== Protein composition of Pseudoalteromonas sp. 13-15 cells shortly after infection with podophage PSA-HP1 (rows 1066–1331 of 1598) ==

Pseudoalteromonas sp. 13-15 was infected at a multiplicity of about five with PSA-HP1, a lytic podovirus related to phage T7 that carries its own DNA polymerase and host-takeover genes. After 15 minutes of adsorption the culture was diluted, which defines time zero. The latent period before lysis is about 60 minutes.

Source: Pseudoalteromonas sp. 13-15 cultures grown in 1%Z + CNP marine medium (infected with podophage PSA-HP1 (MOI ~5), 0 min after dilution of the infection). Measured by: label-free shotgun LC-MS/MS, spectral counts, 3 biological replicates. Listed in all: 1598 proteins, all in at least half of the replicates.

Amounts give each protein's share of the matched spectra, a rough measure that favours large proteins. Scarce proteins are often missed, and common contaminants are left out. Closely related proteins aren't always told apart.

rank,id,name,amount (ppm),detected_in
1066,ATS72_14210,UDP-N-acetylmuramoyl-L-alanine--D-glutamate ligase,110,3/3
1067,ATS72_15820,arginine N-succinyltransferase,110,3/3
1068,ATS72_12435,OmpA family lipoprotein,110,3/3
1069,ATS72_09360,hypothetical protein,110,3/3
1070,ATS72_10190,sulfate adenylyltransferase small subunit,110,3/3
1071,ATS72_05530,exodeoxyribonuclease V subunit beta,110,3/3
1072,ATS72_15110,pyridoxamine 5'-phosphate oxidase,110,3/3
1073,ATS72_14620,polysaccharide lyase family 7 protein,110,3/3
1074,ATS72_01320,bifunctional diguanylate cyclase/phosphodiesterase,110,2/3
1075,ATS72_16075,flap endonuclease Xni,110,3/3
1076,ATS72_04250,NADP-dependent 6-phosphogluconate dehydrogenase,110,2/3
1077,ATS72_01110,RDD family protein,110,3/3
1078,ATS72_01665,DUF305 domain-containing protein,110,3/3
1079,ATS72_08755,hypothetical protein,110,3/3
1080,ATS72_01805,electron transport complex subunit RsxD,110,3/3
1081,ATS72_11210,ABC transporter ATP-binding protein,110,3/3
1082,HP1_6frm_29939:30253_rev,,110,2/3
1083,ATS72_18105,GntR family transcriptional regulator,110,2/3
1084,ATS72_11970,FMN-binding glutamate synthase family protein,100,3/3
1085,ATS72_06685,"UDP-2,3-diacylglucosamine diphosphatase",100,3/3
1086,ATS72_03995,methylmalonate-semialdehyde dehydrogenase (CoA acylating),100,3/3
1087,HP1_6frm_31141:31494_rev,,100,3/3
1088,ATS72_01360,chromosome segregation protein SMC,100,3/3
1089,ATS72_17685,hypothetical protein,100,3/3
1090,ATS72_14045,serine protease,100,3/3
1091,ATS72_15295,DNA-binding response regulator,100,3/3
1092,ATS72_10745,dUTP diphosphatase,100,3/3
1093,ATS72_13505,"dTDP-4-dehydrorhamnose 3,5-epimerase",100,2/3
1094,ATS72_09750,GGDEF domain-containing protein,100,2/3
1095,ATS72_01255,peptide chain release factor 1,100,3/3
1096,ATS72_17975,TonB-dependent receptor,100,3/3
1097,ATS72_12420,acyltransferase,100,3/3
1098,ATS72_13675,peptide ABC transporter permease,100,3/3
1099,ATS72_05430,DUF3862 domain-containing protein,100,3/3
1100,ATS72_05495,universal stress protein UspE,100,3/3
1101,ATS72_17270,histidine kinase,100,3/3
1102,ATS72_14560,hybrid sensor histidine kinase/response regulator,100,2/3
1103,ATS72_07020,damage-inducible protein YebG,99,2/3
1104,ATS72_08430,LPS export ABC transporter permease LptG,99,3/3
1105,ATS72_13150,ATP-dependent protease subunit HslV,99,3/3
1106,ATS72_13540,capsular biosynthesis protein,99,3/3
1107,HP1_6frm_42774:43043_rev,,98,3/3
1108,ATS72_07945,flagellar basal body-associated protein FliL,98,3/3
1109,ATS72_13950,magnesium transporter,98,3/3
1110,ATS72_07200,methylglyoxal synthase,98,2/3
1111,ATS72_02130,fumarate hydratase,98,2/3
1112,ATS72_10425,3-methyladenine DNA glycosylase,97,3/3
1113,ATS72_09770,tRNA-guanine(34) transglycosylase,97,3/3
1114,ATS72_17425,4-hydroxy-3-methylbut-2-en-1-yl diphosphate synthase,97,3/3
1115,ATS72_17250,phosphate ABC transporter substrate-binding protein,97,3/3
1116,ATS72_11550,Xaa-Pro dipeptidase,96,3/3
1117,ATS72_01745,cation transporter,96,3/3
1118,ATS72_04815,bifunctional indole-3-glycerol phosphate synthase/phosphoribosylanthranilate isomerase,95,2/3
1119,ATS72_14205,phospho-N-acetylmuramoyl-pentapeptide- transferase,95,3/3
1120,ATS72_10165,preprotein translocase subunit SecE,95,3/3
1121,ATS72_04225,NAD(P)H nitroreductase,95,3/3
1122,ATS72_04260,DNA-binding response regulator,95,3/3
1123,ATS72_12530,multidrug ABC transporter substrate-binding protein,95,3/3
1124,ATS72_00640,bifunctional chorismate mutase/prephenate dehydratase,94,3/3
1125,ATS72_01810,electron transport complex subunit RsxC,94,3/3
1126,ATS72_17535,GGDEF domain-containing protein,94,3/3
1127,ATS72_10760,DNA-dependent helicase II,94,3/3
1128,ATS72_05350,bifunctional isocitrate dehydrogenase kinase/phosphatase,94,3/3
1129,ATS72_04825,tryptophan synthase subunit alpha,93,3/3
1130,ATS72_13790,elongation factor P,92,3/3
1131,ATS72_08175,threonine synthase,92,3/3
1132,ATS72_02080,hypothetical protein,92,3/3
1133,ATS72_01050,rod shape-determining protein RodA,92,3/3
1134,ATS72_08695,peptidase M23,92,3/3
1135,ATS72_13120,ribonuclease E activity regulator RraA,92,3/3
1136,ATS72_13595,CMP-N-acetylneuraminic acid synthetase,92,2/3
1137,ATS72_14310,N-acetyltransferase,91,3/3
1138,ATS72_16095,GGDEF domain-containing protein,91,2/3
1139,ATS72_00265,hypothetical protein,91,2/3
1140,ATS72_02680,molybdenum cofactor biosynthesis protein,90,3/3
1141,ATS72_02975,translation initiation factor IF-1,90,3/3
1142,ATS72_04985,LacI family transcriptional regulator,90,3/3
1143,ATS72_08985,hypothetical protein,90,3/3
1144,ATS72_05680,ABC transporter ATP-binding protein,90,3/3
1145,ATS72_05470,CcoH-like protein,90,3/3
1146,ATS72_09825,glycine cleavage system protein R,90,3/3
1147,HP1_6frm_31801:32340_rev,,90,3/3
1148,ATS72_00410,flagellar motor protein,89,3/3
1149,ATS72_03325,hypothetical protein,89,3/3
1150,ATS72_15575,hypothetical protein,89,3/3
1151,ATS72_05885,dicarboxylate/amino acid:cation symporter,89,3/3
1152,ATS72_07720,hypothetical protein,89,3/3
1153,ATS72_05290,malonyl CoA-acyl carrier protein transacylase,89,3/3
1154,ATS72_13400,iron-sulfur cluster scaffold-like protein,89,3/3
1155,ATS72_07770,tRNA 4-thiouridine(8) synthase ThiI,89,3/3
1156,ATS72_01575,hypothetical protein,88,3/3
1157,ATS72_07615,voltage-gated chloride channel,87,3/3
1158,ATS72_04490,LacI family transcriptional regulator,87,3/3
1159,ATS72_05425,hypothetical protein,87,3/3
1160,ATS72_04925,sensor histidine kinase,87,3/3
1161,ATS72_16875,short chain dehydrogenase,87,3/3
1162,ATS72_18695,hypothetical protein,87,3/3
1163,ATS72_06170,translocation/assembly module TamB,86,3/3
1164,ATS72_16020,SAM-dependent methyltransferase,86,3/3
1165,ATS72_04005,MerR family transcriptional regulator,86,3/3
1166,ATS72_01165,GGDEF-domain containing protein,86,3/3
1167,ATS72_02310,response regulator,85,2/3
1168,ATS72_03545,Vat family streptogramin A O-acetyltransferase,85,3/3
1169,ATS72_15195,hypothetical protein,85,3/3
1170,ATS72_06555,TIGR01620 family protein,85,3/3
1171,ATS72_17080,cell surface protein,85,3/3
1172,ATS72_16795,exonuclease sbcCD subunit D,85,3/3
1173,ATS72_14390,glycine cleavage system protein H,84,3/3
1174,ATS72_04175,ribonucleotide-diphosphate reductase subunit beta,84,3/3
1175,gi|136429,Contaminant_TRYP_PIG sp,84,3/3
1176,ATS72_16910,cold-shock protein,84,3/3
1177,ATS72_16925,uridine kinase,84,3/3
1178,ATS72_12185,hypothetical protein,84,3/3
1179,ATS72_04600,exodeoxyribonuclease III,84,2/3
1180,ATS72_15340,protein PelE,84,3/3
1181,ATS72_07905,tRNA (adenosine(37)-N6)-threonylcarbamoyltransferase complex transferase subunit TsaD,83,2/3
1182,ATS72_01100,peptidylprolyl isomerase,82,3/3
1183,ATS72_05235,TonB-dependent receptor,82,3/3
1184,ATS72_18510,Xaa-Pro dipeptidase,82,3/3
1185,ATS72_10025,RNA-binding protein Hfq,82,3/3
1186,ATS72_00595,hypothetical protein,82,3/3
1187,ATS72_09005,ribosomal protein S6 modification protein,82,3/3
1188,ATS72_11440,cobalamin biosynthesis protein CobQ,82,3/3
1189,ATS72_07010,hypothetical protein,82,3/3
1190,ATS72_12975,carbonic anhydrase,82,2/3
1191,ATS72_11985,mannose-1-phosphate guanylyltransferase/mannose-6-phosphate isomerase,82,2/3
1192,ATS72_00505,peptidylprolyl isomerase,82,2/3
1193,ATS72_13280,transcriptional regulator,81,3/3
1194,ATS72_09580,ABC transporter permease,81,3/3
1195,ATS72_13625,hypothetical protein,81,3/3
1196,ATS72_14090,stringent starvation protein A,80,3/3
1197,ATS72_07825,argininosuccinate synthase,80,3/3
1198,ATS72_02285,MFS transporter,79,3/3
1199,ATS72_11050,orotate phosphoribosyltransferase,79,3/3
1200,ATS72_01775,hypothetical protein,79,3/3
1201,ATS72_12735,general secretion pathway protein GspK,79,3/3
1202,ATS72_14130,mechanosensitive ion channel protein,79,3/3
1203,ATS72_00370,flagellar biosynthesis protein FlhA,79,3/3
1204,ATS72_11200,"carotenoid 1,2-hydratase",79,3/3
1205,ATS72_17620,NADPH:quinone reductase,79,3/3
1206,ATS72_16970,ABC-F family ATPase,79,3/3
1207,ATS72_07160,4-hydroxyphenylpyruvate dioxygenase,79,3/3
1208,ATS72_16425,acyltransferase,79,3/3
1209,ATS72_09640,methyltransferase,78,3/3
1210,ATS72_03320,tetraacyldisaccharide 4'-kinase,78,3/3
1211,ATS72_04150,phosphoserine transaminase,78,3/3
1212,ATS72_11710,hypothetical protein,77,3/3
1213,ATS72_11250,hypothetical protein,77,3/3
1214,ATS72_04840,septation protein IspZ,77,3/3
1215,ATS72_18130,hypothetical protein,77,3/3
1216,ATS72_10915,diaminopimelate decarboxylase,77,3/3
1217,ATS72_01595,resolvase,77,3/3
1218,ATS72_02145,hypothetical protein,76,3/3
1219,ATS72_03780,hypothetical protein,76,3/3
1220,ATS72_17635,Ohr subfamily peroxiredoxin,76,3/3
1221,ATS72_07410,hypothetical protein,76,3/3
1222,ATS72_01135,apolipoprotein N-acyltransferase,76,3/3
1223,ATS72_18455,thymidine kinase,76,3/3
1224,HP1_6frm_33882:34082_rev,,76,2/3
1225,ATS72_08510,replicative DNA helicase,76,2/3
1226,ATS72_15860,glycogen debranching enzyme GlgX,76,2/3
1227,ATS72_14030,anti-sigma B factor antagonist,75,3/3
1228,ATS72_13550,glycosyltransferase WbuB,75,3/3
1229,ATS72_02335,superoxide dismutase,75,3/3
1230,ATS72_12220,cytochrome c oxidase subunit II,74,3/3
1231,ATS72_00845,ribosomal protein L3 N(5)-glutamine methyltransferase,74,3/3
1232,ATS72_07610,iron-sulfur cluster insertion protein ErpA,74,3/3
1233,ATS72_00560,transcriptional regulator,74,3/3
1234,ATS72_02270,DNA polymerase III subunit gamma/tau,74,3/3
1235,ATS72_05440,TonB-dependent receptor,74,3/3
1236,ATS72_09585,cell division ATP-binding protein FtsE,74,3/3
1237,ATS72_12685,molecular chaperone Hsp33,74,3/3
1238,ATS72_11825,oligopeptidase B,74,2/3
1239,ATS72_16825,transcriptional regulator,74,2/3
1240,ATS72_07855,GGDEF domain-containing protein,73,2/3
1241,ATS72_01140,magnesium/cobalt efflux protein,72,3/3
1242,ATS72_15850,4-alpha-glucanotransferase,72,3/3
1243,ATS72_11875,hypothetical protein,72,3/3
1244,ATS72_11915,GGDEF domain-containing protein,71,3/3
1245,ATS72_11685,DUF350 domain-containing protein,71,3/3
1246,ATS72_13740,fructose-bisphosphatase,71,3/3
1247,ATS72_14685,beta-D-galactosidase,71,3/3
1248,ATS72_13555,nucleoside-diphosphate sugar epimerase,71,3/3
1249,ATS72_04675,hypothetical protein,71,3/3
1250,ATS72_02135,amino acid dehydrogenase,71,3/3
1251,ATS72_04060,allophanate hydrolase,70,2/3
1252,ATS72_00570,23S rRNA pseudouridine(1911/1915/1917) synthase,69,2/3
1253,ATS72_12325,Fe-S biogenesis protein NfuA,69,3/3
1254,ATS72_03725,hypothetical protein,69,3/3
1255,ATS72_03785,glutathione metabolism protein,69,3/3
1256,ATS72_13435,adenylate/guanylate cyclase domain-containing protein,69,3/3
1257,ATS72_15720,4-hydroxy-tetrahydrodipicolinate synthase,69,3/3
1258,ATS72_03030,serine--tRNA ligase,69,3/3
1259,ATS72_08155,riboflavin synthase,69,3/3
1260,ATS72_10250,HAAAP family serine/threonine permease,68,3/3
1261,ATS72_11120,hypothetical protein,68,3/3
1262,ATS72_02960,cold shock domain protein CspD,68,3/3
1263,ATS72_15555,GGDEF domain-containing protein,68,3/3
1264,ATS72_18530,thiol-disulfide oxidoreductase,68,3/3
1265,ATS72_17030,hypothetical protein,68,2/3
1266,ATS72_08000,bifunctional heptose 7-phosphate kinase/heptose 1-phosphate adenyltransferase,68,2/3
1267,ATS72_09865,paraquat-inducible membrane protein A,67,3/3
1268,ATS72_07145,cellulose synthase,67,3/3
1269,ATS72_06025,class II glutamine amidotransferase,67,2/3
1270,HP1_6frm_9000:9290_fwd,,67,2/3
1271,ATS72_06720,DedD protein,66,3/3
1272,ATS72_04995,glucosaminidase,66,3/3
1273,ATS72_09110,type IV pili twitching motility protein PilT,66,3/3
1274,ATS72_06145,hypothetical protein,66,3/3
1275,ATS72_00155,flagellar biosynthesis protein FlgI,66,3/3
1276,ATS72_13685,CDP-glycerol--glycerophosphate glycerophosphotransferase,66,3/3
1277,ATS72_01310,sulfate transporter CysZ,66,3/3
1278,ATS72_16770,transporter,66,3/3
1279,ATS72_09395,arginine repressor,66,3/3
1280,ATS72_01910,thioredoxin-dependent thiol peroxidase,66,2/3
1281,ATS72_02520,O-antigen polymerase,65,3/3
1282,ATS72_16520,helicase,65,3/3
1283,ATS72_02085,preprotein translocase subunit SecA,64,3/3
1284,CAS1_BOVIN,ALPHA-S1 CASEIN PRECURSOR. - BOS TAURUS (BOVINE).,64,3/3
1285,HP1_6frm_36603:36929_rev,,63,2/3
1286,ATS72_15135,DNA repair protein RadA,63,3/3
1287,ATS72_01220,redox-regulated ATPase YchF,63,3/3
1288,ATS72_00240,hypothetical protein,63,3/3
1289,ATS72_06580,phage shock protein operon transcriptional activator,63,3/3
1290,ATS72_04615,hypothetical protein,63,3/3
1291,ATS72_07735,efflux transporter periplasmic adaptor subunit,63,3/3
1292,ATS72_00420,cobalamin biosynthesis protein CobQ,62,2/3
1293,HS2_6frm_8363:9328_fwd,,62,2/3
1294,ATS72_06380,patatin,62,2/3
1295,ATS72_12845,tRNA (guanosine(18)-2'-O)-methyltransferase TrmH,62,2/3
1296,ATS72_15950,hypothetical protein,62,2/3
1297,ATS72_03965,HNH endonuclease,61,2/3
1298,ATS72_02345,ATP-binding protein,61,3/3
1299,ATS72_00150,flagellar basal body L-ring protein,61,3/3
1300,ATS72_03445,succinylglutamate desuccinylase,61,3/3
1301,ATS72_16215,ribonuclease D,61,3/3
1302,ATS72_06230,competence protein ComFB,61,3/3
1303,ATS72_09065,lipid A biosynthesis lauroyl acyltransferase,61,3/3
1304,ATS72_05750,hypothetical protein,61,3/3
1305,ATS72_14745,hypothetical protein,60,3/3
1306,ATS72_03150,lysogenization protein HflD,60,3/3
1307,ATS72_08040,lytic transglycosylase F,60,3/3
1308,ATS72_05450,"cytochrome c oxidase, cbb3-type subunit I",60,3/3
1309,ATS72_09515,divalent metal cation transporter FieF,60,3/3
1310,ATS72_10800,ATP-dependent RNA helicase RhlB,60,2/3
1311,ATS72_03770,NAD-dependent malic enzyme,60,2/3
1312,ATS72_10340,glycerol-3-phosphate dehydrogenase,59,3/3
1313,ATS72_14625,alpha/beta hydrolase,59,3/3
1314,ATS72_04120,lipopolysaccharide assembly protein LapB,59,3/3
1315,ATS72_04540,TIGR00645 family protein,59,3/3
1316,ATS72_17015,hypothetical protein,59,3/3
1317,ATS72_13520,hypothetical protein,58,3/3
1318,ATS72_04740,bifunctional isocitrate dehydrogenase kinase/phosphatase,58,3/3
1319,ATS72_06860,sporulation control protein Spo0M,58,3/3
1320,ATS72_07810,hypothetical protein,58,3/3
1321,ATS72_03295,ABC transporter ATP-binding protein,58,3/3
1322,ATS72_10845,hypothetical protein,58,3/3
1323,ATS72_09410,iron ABC transporter permease,58,3/3
1324,ATS72_00535,pilus assembly protein PilX,58,3/3
1325,ATS72_08795,hypothetical protein,58,3/3
1326,ATS72_07115,cellulose biosynthesis protein BcsE,58,3/3
1327,ATS72_00620,ribosome maturation factor RimM,58,3/3
1328,ATS72_14720,hybrid sensor histidine kinase/response regulator,58,3/3
1329,ATS72_12615,50S ribosomal protein L30,58,3/3
1330,ATS72_18690,S1/P1 Nuclease,58,3/3
1331,ATS72_04485,glucokinase,58,3/3